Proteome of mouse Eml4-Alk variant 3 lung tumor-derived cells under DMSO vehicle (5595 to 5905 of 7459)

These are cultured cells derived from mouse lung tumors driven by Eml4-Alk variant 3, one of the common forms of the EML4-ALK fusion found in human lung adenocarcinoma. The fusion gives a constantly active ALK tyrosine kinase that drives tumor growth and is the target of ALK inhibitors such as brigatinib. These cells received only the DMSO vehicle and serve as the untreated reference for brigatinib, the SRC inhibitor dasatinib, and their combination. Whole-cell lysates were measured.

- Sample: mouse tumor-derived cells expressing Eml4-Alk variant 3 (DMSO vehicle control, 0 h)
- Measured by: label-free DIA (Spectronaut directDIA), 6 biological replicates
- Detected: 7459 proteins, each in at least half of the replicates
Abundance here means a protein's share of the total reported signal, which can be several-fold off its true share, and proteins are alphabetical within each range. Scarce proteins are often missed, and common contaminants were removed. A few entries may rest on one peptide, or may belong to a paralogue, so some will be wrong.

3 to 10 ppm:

| gene name | name |
| --- | --- |
| Aagab | Alpha- and gamma-adaptin-binding protein p34 |
| Abhd5 | 1-acylglycerol-3-phosphate O-acyltransferase ABHD5 |
| Abtb3 | Ankyrin repeat- and BTB/POZ domain-containing protein 3 |
| Acaa1b | 3-ketoacyl-CoA thiolase B, peroxisomal |
| Actr8 | Actin-related protein 8 |
| Ahdc1 | Transcription factor Gibbin |
| Ahnak2 | AHNAK nucleoprotein 2 |
| Akap8l | A-kinase anchor protein 8-like |
| Aldh1a1 | Aldehyde dehydrogenase 1A1 |
| Ammecr1l | AMMECR1-like protein |
| Ankrd13c | Ankyrin repeat domain-containing protein 13C |
| Ano8 | Anoctamin-8 |
| Ap1ar | AP1AR |
| Arhgef11 | Rho guanine nucleotide exchange factor (GEF) 11 |
| Arhgef18 | Rho guanine nucleotide exchange factor 18 |
| Arid5b | AT-rich interactive domain-containing protein 5B |
| Arsa | Arylsulfatase A |
| Asrgl1 | Isoaspartyl peptidase/L-asparaginase |
| Atad5 | ATPase family AAA domain-containing protein 5 |
| Atf2 | Cyclic AMP-dependent transcription factor ATF-2 |
| Atpaf2 | ATP synthase mitochondrial F1 complex assembly factor 2 |
| B4galt5 | Beta-1,4-galactosyltransferase 5 |
| B4galt7 | Beta-1,4-galactosyltransferase 7 |
| Becn1 | Beclin-1 |
| Bet1l | BET1-like protein |
| Brms1l | Breast cancer metastasis-suppressor 1-like protein |
| Bsdc1 | BSD domain-containing protein 1 |
| Bst2 | Bone marrow stromal antigen 2 |
| Btd | Biotinidase |
| C1s1 | Complement C1s-1 subcomponent |
| Cadps | Calcium-dependent secretion activator 1 |
| Castor2 | Cytosolic arginine sensor for mTORC1 subunit 2 |
| Ccdc90b | Coiled-coil domain-containing protein 90B, mitochondrial |
| Ccdc91 | Coiled-coil domain-containing protein 91 |
| Ccm2 | Cerebral cavernous malformations protein 2 homolog |
| Ccnb2 | G2/mitotic-specific cyclin-B2 |
| Cd163 | Scavenger receptor cysteine-rich type 1 protein M130 |
| Cdan1 | Codanin-1 |
| Cdc42ep1 | Cdc42 effector protein 1 |
| Cdc42se1 | CDC42 small effector protein 1 |
| Cdc45 | Cell division control protein 45 homolog |
| Cdk5rap1 | Mitochondrial tRNA methylthiotransferase CDK5RAP1 |
| Cenpa | Histone H3-like centromeric protein A |
| Cep131 | Centrosomal protein of 131 kDa |
| Chac2 | Putative glutathione-specific gamma-glutamylcyclotransferase 2 |
| Chek2 | Serine/threonine-protein kinase Chk2 |
| Chil3 | Chitinase-like protein 3 |
| Chmp6 | Charged multivesicular body protein 6 |
| Clk4 | Dual specificity protein kinase CLK4 |
| Clstn1 | Calsyntenin-1 |
| Cnp | 2',3'-cyclic-nucleotide 3'-phosphodiesterase |
| Cog2 | Conserved oligomeric Golgi complex subunit 2 |
| Coq5 | 2-methoxy-6-polyprenyl-1,4-benzoquinol methylase, mitochondrial |
| Cpped1 | Serine/threonine-protein phosphatase CPPED1 |
| Crtc1 | CREB-regulated transcription coactivator 1 |
| Csf1 | Macrophage colony-stimulating factor 1 |
| Csnk1g1 | Casein kinase I isoform gamma-1 |
| Ctdsp1 | Carboxy-terminal domain RNA polymerase II polypeptide A small phosphatase 1 |
| Ctif | CBP80/20-dependent translation initiation factor |
| Cyba | Cytochrome b-245 light chain |
| Dcaf5 | DDB1- and CUL4-associated factor 5 |
| Dcp2 | m7GpppN-mRNA hydrolase |
| Dctd | Deoxycytidylate deaminase |
| Dennd11 | DENN domain-containing protein 11 |
| Dennd2b | DENN domain-containing protein 2B |
| Derpc | Decreased expression in renal and prostate cancer protein |
| Dgat1 | Diacylglycerol O-acyltransferase 1 |
| Dnajc25 | DnaJ homolog subfamily C member 25 |
| Dock9 | Dedicator of cytokinesis protein 9 |
| Dusp3 | Dual specificity protein phosphatase 3 |
| Dvl1 | Segment polarity protein dishevelled homolog DVL-1 |
| Dxo | Decapping and exoribonuclease protein |
| Dyrk1a | Dual specificity tyrosine-phosphorylation-regulated kinase 1A |
| Ears2 | Nondiscriminating glutamyl-tRNA synthetase EARS2, mitochondrial |
| Eepd1 | Endonuclease/exonuclease/phosphatase family domain-containing protein 1 |
| Elmo1 | Engulfment and cell motility protein 1 |
| Emc10 | ER membrane protein complex subunit 10 |
| Eno2 | Gamma-enolase |
| Enpp4 | Bis(5'-adenosyl)-triphosphatase enpp4 |
| Entpd6 | Ectonucleoside triphosphate diphosphohydrolase 6 |
| Etv3 | ETS translocation variant 3 |
| Exoc7 | Exocyst complex component 7 |
| F13b | Coagulation factor XIII B chain |
| F2r | Proteinase-activated receptor 1 |
| Fahd2a | Oxaloacetate tautomerase Fahd2a, mitochondrial |
| Fam120c | Constitutive coactivator of PPAR-gamma-like protein 2 |
| Fam185a | Protein FAM185A |
| Fbxo4 | F-box only protein 4 |
| Fchsd2 | F-BAR and double SH3 domains protein 2 |
| Fech | Ferrochelatase, mitochondrial |
| Fez2 | Fasciculation and elongation protein zeta-2 |
| Fn3krp | Ketosamine-3-kinase |
| Fndc3a | Fibronectin type-III domain-containing protein 3A |
| Fosl2 | Fos-related antigen 2 |
| Fuca1 | Tissue alpha-L-fucosidase |
| Fv1 | Friend virus susceptibility protein 1 |
| Galnt10 | Polypeptide N-acetylgalactosaminyltransferase 10 |
| Galnt3 | Polypeptide N-acetylgalactosaminyltransferase 3 |
| Gatc | Glutamyl-tRNA(Gln) amidotransferase subunit C, mitochondrial |
| Gbp4 | Guanylate-binding protein 4 |
| Gdap2 | Ganglioside-induced differentiation-associated protein 2 |
| Gfod2 | Glucose-fructose oxidoreductase domain-containing protein 2 |
| Gigyf1 | GRB10-interacting GYF protein 1 |
| Gm5478 | Predicted pseudogene 5478 |
| Gmpr | GMP reductase 1 |
| Gpam | Glycerol-3-phosphate acyltransferase 1, mitochondrial |
| Grpel2 | GrpE protein homolog 2, mitochondrial |
| Gstt1 | Glutathione S-transferase theta-1 |
| Gtpbp10 | GTP-binding protein 10 |
| H2-K1 | H-2 class I histocompatibility antigen, K-W28 alpha chain |
| Hif1an | Hypoxia-inducible factor 1-alpha inhibitor |
| Hira | Protein HIRA |
| Hmgcs2 | Hydroxymethylglutaryl-CoA synthase, mitochondrial |
| Hps1 | BLOC-3 complex member HPS1 |
| Hps5 | BLOC-2 complex member HPS5 |
| Hsf1 | Heat shock factor protein 1 |
| Iba57 | Iron-sulfur cluster assembly factor IBA57, mitochondrial |
| Ift27 | Intraflagellar transport protein 27 homolog |
| Ift70b | Intraflagellar transport protein 70B |
| Igfbp7 | Insulin-like growth factor-binding protein 7 |
| Igsf3 | Immunoglobulin superfamily member 3 |
| Inpp5f | Phosphatidylinositide phosphatase SAC2 |
| Ints12 | Integrator complex subunit 12 |
| Irs1 | Insulin receptor substrate 1 |
| Itpk1 | Inositol-tetrakisphosphate 1-kinase |
| Katnb1 | Katanin p80 WD40 repeat-containing subunit B1 |
| Kdm2b | Lysine-specific demethylase 2B |
| Kdm4a | Lysine-specific demethylase 4A |
| Kdm5b | Lysine-specific demethylase 5B |
| Kif1b | Kinesin-like protein KIF1B |
| Kri1 | Protein KRI1 homolog |
| Lcat | Phosphatidylcholine-sterol acyltransferase |
| Limk2 | LIM domain kinase 2 |
| Lipa | Lysosomal acid lipase/cholesteryl ester hydrolase |
| Lratd2 | LRAT domain-containing 1 |
| Lrba | Lipopolysaccharide-responsive and beige-like anchor protein |
| Lrch2 | Leucine-rich repeat and calponin homology domain-containing protein 2 |
| Lrig1 | Leucine-rich repeats and immunoglobulin-like domains protein 1 |
| Lrrc8d | Volume-regulated anion channel subunit LRRC8D |
| Lrsam1 | E3 ubiquitin-protein ligase LRSAM1 |
| Ltbp3 | Latent-transforming growth factor beta-binding protein 3 |
| Luzp1 | Leucine zipper protein 1 |
| Macrod1 | ADP-ribose glycohydrolase MACROD1 |
| Magi1 | Membrane-associated guanylate kinase, WW and PDZ domain-containing protein 1 |
| Maip1 | m-AAA protease-interacting protein 1, mitochondrial |
| Manba | Beta-mannosidase |
| Mapda | N6-Methyl-AMP deaminase |
| Mapk10 | Mitogen-activated protein kinase 10 |
| Mapk11 | Mitogen-activated protein kinase 11 |
| Marchf7 | E3 ubiquitin-protein ligase MARCHF7 |
| Marf1 | Meiosis regulator and mRNA stability factor 1 |
| Mark3 | MAP/microtubule affinity-regulating kinase 3 |
| Mau2 | MAU2 chromatid cohesion factor homolog |
| Mcc | Mutated in colorectal cancers |
| Med12 | Mediator of RNA polymerase II transcription subunit 12 |
| Med30 | Mediator of RNA polymerase II transcription subunit 30 |
| Mfn2 | Mitofusin-2 |
| Mief1 | Mitochondrial dynamics protein MID51 |
| Mlph | Melanophilin |
| Mmp13 | Collagenase 3 |
| Mnt | Max-binding protein MNT |
| Mospd1 | Motile sperm domain-containing protein 1 |
| Mpc2 | Mitochondrial pyruvate carrier 2 |
| Mphosph10 | U3 small nucleolar ribonucleoprotein protein MPP10 |
| Mpv17 | Mitochondrial inner membrane protein Mpv17 |
| Mrpl48 | Large ribosomal subunit protein mL48 |
| Mterf2 | Transcription termination factor 2, mitochondrial |
| Mtmr1 | Phosphatidylinositol-3-phosphate phosphatase MTMR1 |
| Mtmr9 | Myotubularin-related protein 9 |
| Mylk | Myosin light chain kinase, smooth muscle |
| Myo10 | Unconventional myosin-X |
| Nagpa | N-acetylglucosamine-1-phosphodiester alpha-N-acetylglucosaminidase |
| Nav1 | Neuron navigator 1 |
| Ndor1 | NADPH-dependent diflavin oxidoreductase 1 |
| Ndufv3 | Complex I-9kD |
| Nfatc1 | Nuclear factor of activated T-cells c1 isoform IA-IXL |
| Nfia | Nuclear factor 1 A-type |
| Nfxl1 | Nuclear transcription factor, X-box-binding-like 1 |
| Nhlrc3 | NHL repeat-containing protein 3 |
| Nmi | N-myc-interactor |
| Ntan1 | Protein N-terminal asparagine amidohydrolase |
| Nudt19 | Acyl-coenzyme A diphosphatase NUDT19 |
| Oasl1 | 2'-5'-oligoadenylate synthase-like protein 1 |
| Orc3 | Origin recognition complex subunit 3 |
| Oxsm | 3-oxoacyl-[acyl-carrier-protein] synthase, mitochondrial |
| Pbx1 | Pre-B-cell leukemia transcription factor 1 |
| Pde5a | cGMP-specific 3',5'-cyclic phosphodiesterase |
| Pex13 | Peroxisomal membrane protein PEX13 |
| Phrf1 | PHD and RING finger domain-containing protein 1 |
| Piezo1 | Piezo-type mechanosensitive ion channel component 1 |
| Plekho2 | Pleckstrin homology domain-containing family O member 2 |
| Pnpla2 | Patatin-like phospholipase domain-containing protein 2 |
| Polr2m | DNA-directed RNA polymerase II subunit GRINL1A |
| Polr3d | DNA-directed RNA polymerase III subunit RPC4 |
| Pon2 | Serum paraoxonase/arylesterase 2 |
| Pop4 | Ribonuclease P protein subunit p29 |
| Pptc7 | Protein phosphatase PTC7 homolog |
| Prmt6 | Protein arginine N-methyltransferase 6 |
| Ptp4a2 | Protein tyrosine phosphatase type IVA 2 |
| Ptpn21 | Tyrosine-protein phosphatase non-receptor type 21 |
| Ptprs | Receptor-type tyrosine-protein phosphatase S |
| Qser1 | Glutamine and serine-rich protein 1 |
| R3hcc1l | Coiled-coil domain-containing protein R3HCC1L |
| Rbfa | Putative ribosome-binding factor A, mitochondrial |
| Rcc1l | RCC1-like G exchanging factor-like protein |
| Reep3 | Receptor expression-enhancing protein 3 |
| Relch | RAB11-binding protein RELCH |
| Retreg2 | Reticulophagy regulator 2 |
| Rgs20 | Regulator of G-protein signaling 20 |
| Rhob | Rho-related GTP-binding protein RhoB |
| Riok3 | Serine/threonine-protein kinase RIO3 |
| Rmdn2 | Regulator of microtubule dynamics protein 2 |
| Rnf115 | E3 ubiquitin-protein ligase RNF115 |
| Rnf6 | E3 ubiquitin-protein ligase RNF6 |
| Rrp36 | Ribosomal RNA processing protein 36 homolog |
| Sap30l | Histone deacetylase complex subunit SAP30L |
| Sardh | Sarcosine dehydrogenase, mitochondrial |
| Sbf2 | Myotubularin-related protein 13 |
| Scaf4 | SR-related and CTD-associated factor 4 |
| Selenon | Selenoprotein N |
| Serinc1 | Serine incorporator 1 |
| Sft2d2 | Vesicle transport protein SFT2B |
| Sfxn2 | Sideroflexin-2 |
| Sh3bgrl2 | SH3 domain-binding glutamic acid-rich-like protein 2 |
| Shb | SH2 domain-containing adapter protein B |
| Sidt2 | SID1 transmembrane family member 2 |
| Sil1 | Nucleotide exchange factor SIL1 |
| Slc16a3 | Monocarboxylate transporter 4 |
| Slc25a15 | Mitochondrial ornithine transporter 1 |
| Slc25a30 | Kidney mitochondrial carrier protein 1 |
| Slc25a33 | Solute carrier family 25 member 33 |
| Slc25a51 | Mitochondrial nicotinamide adenine dinucleotide transporter SLC25A51 |
| Slc31a1 | High affinity copper uptake protein 1 |
| Slc33a1 | Acetyl-coenzyme A transporter 1 |
| Slc35a1 | CMP-sialic acid transporter |
| Slc35a3 | UDP-N-acetylglucosamine transporter |
| Slc9a8 | Sodium/hydrogen exchanger 8 |
| Smim12 | Small integral membrane protein 12 |
| Smim20 | Small integral membrane protein 20 |
| Smug1 | Single-strand selective monofunctional uracil DNA glycosylase |
| Snx10 | Sorting nexin-10 |
| Spry4 | Protein sprouty homolog 4 |
| Srebf2 | Sterol regulatory element-binding protein 2 |
| Ss18 | Protein SSXT |
| Ssh3 | Protein phosphatase Slingshot homolog 3 |
| Ssna1 | Microtubule nucleation factor SSNA1 |
| Ssr2 | Translocon-associated protein subunit beta |
| Stard3 | StAR-related lipid transfer protein 3 |
| Steep1 | STING ER exit protein |
| Stx16 | Syntaxin-16 |
| Stx18 | Syntaxin-18 |
| Supt7l | STAGA complex 65 subunit gamma |
| Susd6 | Sushi domain-containing protein 6 |
| Syne2 | Nesprin-2 |
| Synrg | Synergin gamma |
| Sytl5 | Synaptotagmin-like protein 5 |
| Tada1 | Transcriptional adapter 1 |
| Taf5l | TAF5-like RNA polymerase II p300/CBP-associated factor-associated factor 65 kDa subunit 5L |
| Tasor2 | Protein TASOR 2 |
| Tbc1d1 | TBC1 domain family member 1 |
| Tbc1d12 | TBC1 domain family member 12 |
| Tbc1d2 | TBC1 domain family member 2A |
| Tbpl1 | TATA box-binding protein-like 1 |
| Tbrg1 | Transforming growth factor beta regulator 1 |
| Tgfbi | Transforming growth factor-beta-induced protein ig-h3 |
| Timp2 | Metalloproteinase inhibitor 2 |
| Tmem128 | Transmembrane protein 128 |
| Tmem181a | Transmembrane protein 181A |
| Tmem237 | Transmembrane protein 237 |
| Tnfaip8 | Tumor necrosis factor alpha-induced protein 8 |
| Traf1 | TNF receptor-associated factor 1 |
| Traf3ip1 | TRAF3-interacting protein 1 |
| Trim27 | Zinc finger protein RFP |
| Trip4 | Activating signal cointegrator 1 |
| Tspan31 | Tetraspanin-31 |
| Tsr3 | 18S rRNA aminocarboxypropyltransferase |
| Tubal3 | Tubulin alpha chain-like 3 |
| Txndc15 | Thioredoxin domain-containing protein 15 |
| Tyw5 | tRNA wybutosine-synthesizing protein 5 |
| Ubac1 | Ubiquitin-associated domain-containing protein 1 |
| Usf1 | Upstream stimulatory factor 1 |
| Usp1 | Ubiquitin carboxyl-terminal hydrolase 1 |
| Usp33 | Ubiquitin carboxyl-terminal hydrolase 33 |
| Utp23 | rRNA-processing protein UTP23 homolog |
| Vamp4 | Vesicle-associated membrane protein 4 |
| Vangl1 | Vang-like protein 1 |
| Vps13a | Intermembrane lipid transfer protein VPS13A |
| Vps37c | Vacuolar protein sorting-associated protein 37C |
| Vps39 | Vam6/Vps39-like protein |
| Wdr89 | WD repeat-containing protein 89 |
| Wfdc2 | WAP four-disulfide core domain protein 2 |
| Wipi1 | WD repeat domain phosphoinositide-interacting protein 1 |
| Wrap53 | Telomerase Cajal body protein 1 |
| Wwc2 | Protein WWC2 |
| Xpo6 | Exportin-6 |
| Xxylt1 | Xyloside xylosyltransferase 1 |
| Yars | Tyrosine--tRNA ligase |
| Yipf5 | Protein YIPF5 |
| Zc3h8 | Zinc finger CCCH domain-containing protein 8 |
| Zcchc2 | Zinc finger CCHC domain-containing protein 2 |
| Zcrb1 | Zinc finger CCHC-type and RNA-binding motif-containing protein 1 |
| Zdhhc17 | Palmitoyltransferase ZDHHC17 |
| Zfp217 | Zinc finger protein 217 |
| Zfp384 | Zinc finger protein 384 |
| Zfp57 | Zinc finger protein 57 |
| Zmynd19 | Zinc finger MYND domain-containing protein 19 |
| Znf462 | Zinc finger protein 462 |
| Znf511 | Zinc finger protein 511 |
| Znf668 | Zinc finger protein 668 |
| Zrsr2 | U2 small nuclear ribonucleoprotein auxiliary factor 35 kDa subunit-related protein 2 |
| Zzef1 | Zinc finger ZZ-type and EF-hand domain-containing protein 1 |